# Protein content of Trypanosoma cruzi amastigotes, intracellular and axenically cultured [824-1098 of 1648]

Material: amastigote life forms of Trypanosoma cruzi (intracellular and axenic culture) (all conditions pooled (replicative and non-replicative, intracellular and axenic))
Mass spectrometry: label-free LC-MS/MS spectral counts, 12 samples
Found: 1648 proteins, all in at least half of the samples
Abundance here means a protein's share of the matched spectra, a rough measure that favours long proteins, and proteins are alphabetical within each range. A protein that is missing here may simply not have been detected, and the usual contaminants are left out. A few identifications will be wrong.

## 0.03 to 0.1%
KATNA1 (Katanin p60 ATPase-containing subunit A1) [Q4DLN7]; Q4CLP6 (Mitochondrial outer membrane protein porin); Q4CR70 (Heat shock factor binding protein 1); Q4CRX5 (60S ribosomal protein L17, putative); Q4CS20 (GMP_PDE_delta domain-containing protein); Q4CXN0 (60S ribosomal protein L40); Q4DCC4 (Intraflagellar transport protein component, putative); Q4DTA0 (FYVE-type domain-containing protein); Q4E0P5 (Pretranslocation protein, alpha subunit, putative); Tc00.1047053503589.10 (Mannose-1-phosphate guanyltransferase, putative) [Q4CMK4]; Tc00.1047053503793.10 (Oxoglutarate dehydrogenase (succinyl-transferring)) [Q4CMR4]; Tc00.1047053503813.10 (Uncharacterized protein) [Q4CTM1]; Tc00.1047053503893.100 (Stress-response A/B barrel domain-containing protein) [Q4DL38]; Tc00.1047053504147.70 (Uncharacterized protein) [Q4DZN8]; Tc00.1047053504427.110 (Acetyl-coenzyme A synthetase) [Q4DYN2]; Tc00.1047053505943.40 (Uncharacterized protein) [Q4DMM2]; Tc00.1047053506485.70 (Uncharacterized protein) [Q4DAS1]; Tc00.1047053506503.50 (Uncharacterized protein) [Q4DRE2]; Tc00.1047053506559.300 (G-actin binding protein, putative) [Q4E5A0]; Tc00.1047053506825.210 (Damage-control phosphatase ARMT1-like metal-binding domain-containing protein) [Q4DZE2]; Tc00.1047053506829.90 (Uncharacterized protein) [Q4DD93]; Tc00.1047053506885.413 (Glyceraldehyde-3-phosphate dehydrogenase, putative) [Q4E4F8]; Tc00.1047053506925.190 (Prefoldin subunit 4) [Q4E4M8]; Tc00.1047053506937.10 (Malate dehydrogenase) [Q4CTR7]; Tc00.1047053507511.40 (G5-interacting protein) [Q4D3H6]; Tc00.1047053508085.10 (GMP synthase, putative) [Q4CNX6]; Tc00.1047053508169.69 (Peptidylprolyl isomerase) [Q4D5W5]; Tc00.1047053508207.70 (Adenine phosphoribosyltransferase, putative) [Q4DVM9].
Tc00.1047053508409.9 (26S proteasome regulatory non-ATPase subunit, putative) [Q4DWU3]; Tc00.1047053508741.140 (Probable imidazolonepropionase) [Q4CVT7]; Tc00.1047053508973.50 (ATP-dependent RNA helicase eIF4A) [Q4DBF7]; Tc00.1047053509153.90 (Bifunctional dihydrofolate reductase-thymidylate synthase) [Q4DLS1]; Tc00.1047053509267.40 (CSN8_PSD8_EIF3K domain-containing protein) [Q4DDK1]; Tc00.1047053509353.60 (Calmodulin, putative) [Q4CWP2]; Tc00.1047053509551.140 (SET domain-containing protein) [Q4DJI6]; Tc00.1047053509553.60 (Mitogen-activated protein kinase) [Q4D0A7]; Tc00.1047053509647.70 (Guanylate kinase) [Q4DPB1]; Tc00.1047053510163.60 (Trans-sialidase, putative) [Q4CXW0]; Tc00.1047053510431.300 (Trans-sialidase, putative) [Q4DXW3]; Tc00.1047053510593.30 (Uncharacterized protein) [Q4CW90]; Tc00.1047053510689.30 (Proteasome subunit beta) [Q4D579]; Tc00.1047053511211.49 (MsrB domain-containing protein) [Q4DTP1]; Tc00.1047053511283.290 (Uncharacterized protein) [Q4E2T2]; Tc00.1047053511907.89 (Uncharacterized protein) [Q4DY78].

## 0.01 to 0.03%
PPIA (Peptidyl-prolyl cis-trans isomerase A) [P62937] from Homo sapiens; pyr4 (Dihydroorotate dehydrogenase (fumarate)) [Q4D3W2]; Q4CMS5 (Ribosomal protein S29, putative); Q4CMT2 (Microtubule-associated protein, putative); Q4CPD8 (60S ribosomal protein L29); Q4CPK3 (Ubiquitin-like protein, putative); Q4CQ11 (Uncharacterized protein); Q4CQJ8 (Metallophos domain-containing protein); Q4CTG9 (Ribosomal protein L15); Q4CTQ0 (Uncharacterized protein); Q4CUU8 (Uncharacterized protein); Q4CVG8 (Cell differentiation protein, putative); Q4CWG9 (RNA-binding protein, putative); Q4CX05 (Eukaryotic translation initiation factor 4E type 5); Q4CXG7 (Vta1/callose synthase N-terminal domain-containing protein); Q4CXV6 (40S ribosomal protein S33, putative); Q4CYL2 (Mitotubule-associated protein Gb4, putative); Q4D1H8 (60S ribosomal protein L32, putative); Q4D1T9 (Tcp10_C domain-containing protein); Q4D2Y0 (Phosphonopyruvate decarboxylase, putative); Q4D8K3 (60S ribosomal protein L30, putative).
Q4D9Q4 (Serine/threonine-protein phosphatase 2A activator); Q4DB14 (Intraflagellar transport (IFT) protein, putative); Q4DB26 (60S ribosomal protein L34, putative); Q4DCC6 (RNA-binding protein, putative); Q4DEJ4 (Glutathione peroxidase); Q4DGF1 (Fibrillarin, putative); Q4DHL4 (Ubiquitin-like domain-containing protein); Q4DK29 (Syntaxin 5, putative); Q4DK75 (U2A'/phosphoprotein 32 family A C-terminal domain-containing protein); Q4DK78 (V-type proton ATPase subunit a); Q4DKF8 (Uncharacterized protein); Q4DP28 (Vesicle-associated membrane protein, putative); Q4DRK7 (Ubiquitin-activating enzyme E1, putative); Q4DWI7 (Proteasome regulatory non-ATP-ase subunit, putative); Q4DWX7 (Uncharacterized protein); Tc00.1047053411427.30 (Uncharacterized protein) [Q4CRB9]; Tc00.1047053419417.4 (ADP-ribosylation factor, putative) [Q4CMD6]; Tc00.1047053434931.10 (Paraxonemal rod protein PAR2, putative) [Q4CLP9]; Tc00.1047053453917.9 (Uncharacterized protein) [Q4CL46]; Tc00.1047053470827.20 (Trans-sialidase, putative) [Q4CQU8]; Tc00.1047053484311.10 (Calpain-like cysteine peptidase, putative) [Q4CLF8].
Tc00.1047053503453.70 (3-hydroxyacyl-CoA dehydrogenase) [Q4D8J9]; Tc00.1047053503513.40 (Proteasome regulatory non-ATPase subunit 6, putative) [Q4CSX0]; Tc00.1047053503677.10 (Mannose-6-phosphate isomerase) [Q4CSB0]; Tc00.1047053503801.50 (VPS37 C-terminal domain-containing protein) [Q4CYE2]; Tc00.1047053503841.10 (Proteasome activator protein PA26, putative) [Q4D086]; Tc00.1047053503885.90 (Guanine nucleotide-binding protein subunit beta-like protein) [Q4D4J8]; Tc00.1047053503887.40 (Uncharacterized protein) [Q4CYT8]; Tc00.1047053503911.30 (ARMET C-terminal domain-containing protein) [Q4CP18]; Tc00.1047053503925.6 (Uncharacterized protein) [Q4DAR1]; Tc00.1047053503925.70 (Uncharacterized protein) [Q4DAQ4]; Tc00.1047053503945.10 (Eukaryotic translation initiation factor 1A, putative) [Q4CQB1]; Tc00.1047053503955.70 (Translation initiation factor, putative) [Q4DH88]; Tc00.1047053503971.50 (Trichohyalin-plectin-homology domain-containing protein) [Q4CY35]; Tc00.1047053504017.20 (MORN repeat-containing protein) [Q4D102]; Tc00.1047053504047.50 (Uncharacterized protein) [Q4D7T7]; Tc00.1047053504057.90 (Retrotransposon hot spot (RHS) protein) [Q4DSE6]; Tc00.1047053504057.97 (Uncharacterized protein) [Q4DSE5]; Tc00.1047053504069.56 (60S ribosomal protein L37a, putative) [Q4DAV9]; Tc00.1047053504149.110 (GTP-binding protein, putative) [Q4DUQ2]; Tc00.1047053504149.124 (Uncharacterized protein) [Q4DUQ0]; Tc00.1047053504153.30 (BAR domain-containing protein) [Q4E2S5].
Tc00.1047053504181.40 (Cell division protein kinase 2) [Q4CRI4]; Tc00.1047053504247.30 (Transcription elongation factor 1 homolog) [Q4D0K5]; Tc00.1047053504425.60 (NADP-dependent alcohol hydrogenase, putative) [Q4DFP0]; Tc00.1047053504935.20 (RRF domain-containing protein) [Q4CN54]; Tc00.1047053505171.60 (Metal-dependent protein hydrolase) [Q4D905]; Tc00.1047053505183.20 (Malic enzyme) [Q4DJ69]; Tc00.1047053505807.180 (2-hydroxy-3-oxopropionate reductase, putative) [Q4DQH3]; Tc00.1047053506147.190 (LisH domain-containing protein) [Q4DT88]; Tc00.1047053506155.60 (Aldehyde dehydrogenase, putative) [Q4DFG3]; Tc00.1047053506211.100 (Sarcoplasmic reticulum glycoprotein, putative) [Q4DYK9]; Tc00.1047053506211.220 (Protein kinase, putative) [Q4DYJ6]; Tc00.1047053506247.200 (Beta-adaptin, putative) [Q4E135]; Tc00.1047053506263.30 (D-isomer specific 2-hydroxyacid dehydrogenase-protein, putative) [Q4CU50]; Tc00.1047053506275.20 (Hslvu complex proteolytic subunit-like, putative) [Q4D729]; Tc00.1047053506341.20 (Uncharacterized protein) [Q4CYW5]; Tc00.1047053506401.180 (Eukaryotic translation initiation factor 3 subunit h) [Q4E3S5]; Tc00.1047053506401.190 (Uncharacterized protein) [Q4E3S4]; Tc00.1047053506407.60 (CS domain-containing protein) [Q4DCV7]; Tc00.1047053506469.148 (Uncharacterized protein) [Q4D9D4]; Tc00.1047053506471.30 (Trans-sialidase, putative) [Q4DKM6]; Tc00.1047053506493.80 (DNA topoisomerase) [Q4DE64].
Tc00.1047053506495.40 (Uncharacterized protein) [Q4D324]; Tc00.1047053506503.120 (RNA helicase) [Q4DRD3]; Tc00.1047053506503.160 (CYTH domain-containing protein) [Q4DRD0]; Tc00.1047053506559.364 (Uncharacterized protein) [Q4E593]; Tc00.1047053506559.410 (Aminotransferase class IV) [Q4E589]; Tc00.1047053506587.40 (ATP-dependent RNA helicase eIF4A) [Q4D8X3]; Tc00.1047053506677.10 (Ubiquitin-like protein, putative) [Q4CPK3]; Tc00.1047053506679.140 (40S ribosomal protein S10, putative) [Q4E088]; Tc00.1047053506691.64 (Cytochrome c oxidase copper chaperone, putative) [Q4D970]; Tc00.1047053506715.40 (Ubiquitin-like domain-containing protein) [Q4CUS0]; Tc00.1047053506773.40 (3-methylcrotonoyl-CoA carboxylase beta subunit, putative) [Q4DQF9]; Tc00.1047053506797.70 (Lysophospholipase, putative) [Q4DA08]; Tc00.1047053506801.80 (Cysteine peptidase inhibitor) [Q4DH32]; Tc00.1047053506825.170 (Lanosterol synthase, putative) [Q4DZE6]; Tc00.1047053506833.30 (Serine/threonine protein phosphatase, putative) [Q4CYX7]; Tc00.1047053506843.40 (Retrotransposon hot spot (RHS) protein, putative) [Q4DKM0]; Tc00.1047053506925.104 (Dynein light chain) [Q4E4N7]; Tc00.1047053506925.14 (Protein G4) [Q4E4P8]; Tc00.1047053506925.480 (Ribokinase) [Q4E4K4]; Tc00.1047053506931.10 (Haloacid dehalogenase-like hydrolase, putative) [Q4D2M6]; Tc00.1047053506941.280 (Heat shock 70 kDa protein, mitochondrial, putative) [Q4DXG9].
Tc00.1047053506945.260 (Uncharacterized protein) [Q4DX74]; Tc00.1047053506963.14 (40S ribosomal protein S27, putative) [Q4DN73]; Tc00.1047053507007.74 (Sm protein F) [Q4DH43]; Tc00.1047053507047.100 (Uncharacterized protein) [Q4DPS7]; Tc00.1047053507165.50 (Cysteine synthase, putative) [Q4CST7]; Tc00.1047053507389.20 (Uncharacterized protein) [Q4D0I9]; Tc00.1047053507447.19 (Microtubule-associated protein, putative) [Q4CMT2]; Tc00.1047053507569.10 (Flagellar attachment zone protein 1 conserved domain-containing protein) [Q4CTC8]; Tc00.1047053507669.220 (J domain-containing protein) [Q4DRU9]; Tc00.1047053507709.120 (Uncharacterized protein) [Q4DIV2]; Tc00.1047053507711.10 (Intraflagellar transport protein 57/55) [Q4DZS7]; Tc00.1047053507715.34 (Uncharacterized protein) [Q4DEC3]; Tc00.1047053507739.40 (Uracil phosphoribosyltransferase, putative) [Q4DAU9]; Tc00.1047053507867.60 (Protein phosphatase 1, regulatory subunit, putative) [Q4DCD6]; Tc00.1047053507891.29 (Flagellar calcium-binding protein, putative) [Q4CTX2]; Tc00.1047053508137.30 (Ubiquitin-conjugating enzyme E2, putative) [Q4CTN0]; Tc00.1047053508153.120 (Ubiquitin carboxyl-terminal hydrolase) [Q4E680]; Tc00.1047053508169.60 (Dolichol-phosphate mannosyltransferase subunit 1) [Q4D5W6]; Tc00.1047053508183.20 (Template-activating factor I) [Q4CPK6]; Tc00.1047053508205.20 (RNA helicase) [Q4CUA4]; Tc00.1047053508207.74 (Adenine phosphoribosyltransferase, putative) [Q4DVM8].
Tc00.1047053508257.150 (Small nuclear ribonucleoprotein Sm D3) [Q4DX43]; Tc00.1047053508257.260 (AP-1 complex subunit gamma) [Q4DX30]; Tc00.1047053508277.140 (Phosphomevalonate kinase) [Q4E0Y2]; Tc00.1047053508277.370 (DNA topoisomerase 2) [Q4E0W1]; Tc00.1047053508325.160 (Retrotransposon hot spot (RHS) protein, putative) [Q4E0I0]; Tc00.1047053508347.120 (Importin N-terminal domain-containing protein) [Q4DSX2]; Tc00.1047053508387.20 (Purine nucleoside phosphorylase) [Q4DQ97]; Tc00.1047053508445.20 (Superoxide dismutase) [Q4D4J5]; Tc00.1047053508461.270 (Rab7 GTP binding protein, putative) [Q4E4T4]; Tc00.1047053508461.310 (Protein kinase A catalytic subunit isoform 1, putative) [Q4E4S9]; Tc00.1047053508461.430 (Proteasome subunit beta) [Q4E4R6]; Tc00.1047053508479.350 (Uncharacterized protein) [Q4E2I5]; Tc00.1047053508507.50 (Stress-response A/B barrel domain-containing protein) [Q4CZP5]; Tc00.1047053508539.30 (Uncharacterized protein) [Q4DI95]; Tc00.1047053508637.150 (Ribonuclease L inhibitor, putative) [Q4DLI2]; Tc00.1047053508647.270 (Malic enzyme) [Q4DV37]; Tc00.1047053508717.30 (Phosphoribosylpyrophosphate synthetase, putative) [Q4D9I0]; Tc00.1047053508727.50 (Uncharacterized protein) [Q4CWH7]; Tc00.1047053508779.30 (Vesicule-associated membrane protein, putative) [Q4D0X1]; Tc00.1047053508831.120 (Glucosamine 6-phosphate N-acetyltransferase) [Q4DX16]; Tc00.1047053508831.150 (Nucleoporin) [Q4DX14].
Tc00.1047053508839.80 (Amidase domain-containing protein) [Q4D5K8]; Tc00.1047053508897.30 (ABC transporter, putative) [Q4D939]; Tc00.1047053509001.40 (Calpain-like cysteine peptidase, putative) [Q4CV42]; Tc00.1047053509011.20 (DNA-directed RNA polymerase subunit) [Q4DDX5]; Tc00.1047053509029.60 (Flagellum attachment zone protein 3) [Q4DL58]; Tc00.1047053509049.40 (Prefoldin subunit) [Q4CTB4]; Tc00.1047053509149.60 (60S ribosomal protein L19, putative) [Q4D167]; Tc00.1047053509233.80 (Heat shock protein DnaJ, putative) [Q4DTY2]; Tc00.1047053509429.100 (PITH domain-containing protein) [Q4E0M0]; Tc00.1047053509455.30 (TAP42-like family) [Q4DIC4]; Tc00.1047053509499.38 (CCR4-NOT transcription complex subunit 11) [Q4CX84]; Tc00.1047053509569.100 (Nucleoside phosphorylase, putative) [Q4DKS7]; Tc00.1047053509589.30 (Kinesin-like protein) [Q4D1U1]; Tc00.1047053509625.30 (Coiled-coil domain-containing protein) [Q4CN70]; Tc00.1047053509627.30 (26S proteasome regulatory subunit RPN11) [Q4CYA0]; Tc00.1047053509747.20 (60S ribosomal protein L22, putative) [Q4DD81]; Tc00.1047053509767.90 (Pyridoxal phosphate homeostasis protein) [Q4DSC5]; Tc00.1047053509793.40 (Kinetoplast DNA-associated protein, putative) [Q4CY61]; Tc00.1047053509805.60 (Ras-related protein rab-5, putative) [Q4E002]; Tc00.1047053509819.20 (BRO1 domain-containing protein) [Q4D1P9]; Tc00.1047053509941.100 (2,4-dienoyl-coa reductase FADH1, putative) [Q4DKB3].
Tc00.1047053509951.49 (DNA-directed RNA polymerase) [Q4CRQ2]; Tc00.1047053509965.220 (Succinate dehydrogenase subunit) [Q4E0T7]; Tc00.1047053509979.60 (Sec1 family transport protein, putative) [Q4E2E3]; Tc00.1047053510003.20 (Uncharacterized protein) [Q4D3R4]; Tc00.1047053510089.200 (JAB_MPN domain-containing protein) [Q4DQZ2]; Tc00.1047053510103.17 (Uncharacterized protein) [Q4CSY8]; Tc00.1047053510165.110 (Retrotransposon hot spot (RHS) protein, putative) [Q4D923]; Tc00.1047053510187.140 (Uncharacterized protein) [Q4E4D7]; Tc00.1047053510187.210 (Choline transporter-like protein) [Q4E4D1]; Tc00.1047053510243.30 (Chaperone DnaJ protein, putative) [Q4D820]; Tc00.1047053510285.100 (MIF4G domain-containing protein) [Q4DIS7]; Tc00.1047053510289.40 (GPI inositol deacylase, putative) [Q4D5N4]; Tc00.1047053510319.9 (Nucleoporin) [Q4CKN0]; Tc00.1047053510323.20 (Uncharacterized protein) [Q4D9C0]; Tc00.1047053510323.80 (EF-hand domain-containing protein) [Q4D9B4]; Tc00.1047053510353.10 (Major vault protein) [Q4CUM2]; Tc00.1047053510533.80 (Gamma-glutamylcyclotransferase) [Q4DX06]; Tc00.1047053510535.60 (Poly(A)-specific ribonuclease) [Q4DE88]; Tc00.1047053510595.20 (Smr domain-containing protein) [Q4CUW3]; Tc00.1047053510603.160 (APH domain-containing protein) [Q4DLZ0]; Tc00.1047053510609.100 (Uncharacterized protein) [Q4DJM1].
Tc00.1047053510739.19 (Cystathione gamma lyase, putative) [Q4CM88]; Tc00.1047053510743.10 (Ubiquitin-activating enzyme E1, putative) [Q4D7C0]; Tc00.1047053510747.34 (Uncharacterized protein) [Q4DLF7]; Tc00.1047053510747.40 (Leishmanolysin-like peptidase) [Q4DLF6]; Tc00.1047053510751.4 (Aminopeptidase P, putative) [Q4CSP6]; Tc00.1047053510761.73 (Dynein light chain roadblock) [Q4DG38]; Tc00.1047053510769.120 (Calcium motive P-type ATPase, putative) [Q4DST4]; Tc00.1047053510769.140 (Arf-GAP domain-containing protein) [Q4DST2]; Tc00.1047053510861.40 (VID27 domain-containing protein) [Q4DPH7]; Tc00.1047053510877.55 (Acyl-CoA binding protein, putative) [Q4DPV4]; Tc00.1047053510879.30 (Signal recognition particle subunit SRP68) [Q4DJY0]; Tc00.1047053510943.50 (Multifunctional fusion protein) [Q4DRT8]; Tc00.1047053510953.40 (Uncharacterized protein) [Q4CRU4]; Tc00.1047053511065.10 (STOP axonemal protein) [Q4CQP1]; Tc00.1047053511067.30 (Transketolase, putative) [Q4CW17]; Tc00.1047053511253.10 (Kinesin-like protein, putative) [Q4CWP1]; Tc00.1047053511277.180 (Uncharacterized protein) [Q4E5H5]; Tc00.1047053511277.210 (Peroxisomal enoyl-coa hydratase, putative) [Q4E5H2]; Tc00.1047053511277.250 (Uncharacterized protein) [Q4E5G9]; Tc00.1047053511277.350 (Tubulin-specific chaperone, putative) [Q4E5F9]; Tc00.1047053511283.160 (Flagellum attachment zone protein 9) [Q4E2U5].
Tc00.1047053511287.140 (J domain-containing protein) [Q4DIZ6]; Tc00.1047053511301.110 (Inosine-5'-monophosphate dehydrogenase) [Q4DM82]; Tc00.1047053511311.80 (NAA35-like TPR repeats domain-containing protein) [Q4DLD9]; Tc00.1047053511333.4 (Cytoskeleton-associated protein CAP5.5, putative) [Q4CP00]; Tc00.1047053511367.138 (Chaperone DnaJ protein, putative) [Q4DYH7]; Tc00.1047053511367.170 (Vacuolar protein sorting-associated protein 35) [Q4DYH5]; Tc00.1047053511407.10 (Nuclear transport factor 2, putative) [Q4D7W2]; Tc00.1047053511421.50 (Transmembrane protein) [Q4DWQ7]; Tc00.1047053511469.100 (2-oxoisovalerate dehydrogenase beta subunit, mitochondrial, putative) [Q4DCI2]; Tc00.1047053511469.40 (Ubiquinol-cytochrome c reductase complex 14 kDa protein) [Q4DCI8]; Tc00.1047053511585.80 (Mitochondrial processing peptide beta subunit, putative) [Q4E174]; Tc00.1047053511589.10 (ATP synthase, putative) [Q4DNS7]; Tc00.1047053511627.60 (Vesicle-associated membrane protein (VAMP), putative) [Q4D837]; Tc00.1047053511715.10 (Superoxide dismutase) [Q4D5A6]; Tc00.1047053511715.30 (Survival motor neuron Tudor domain-containing protein) [Q4D5A4]; Tc00.1047053511725.280 (SB domain-containing protein) [Q4DWG4]; Tc00.1047053511727.40 (Ubiquitin-conjugating enzyme protein, putative) [Q4DY54]; Tc00.1047053511741.50 (Formyltetrahydrofolate synthetase) [Q4CWN1]; Tc00.1047053511807.160 (C3H1-type domain-containing protein) [Q4E1C8]; Tc00.1047053511807.250 (Signal sequence receptor subunit alpha) [Q4E1C2]; Tc00.1047053511867.140 (Acyl carrier protein) [Q4DKQ2].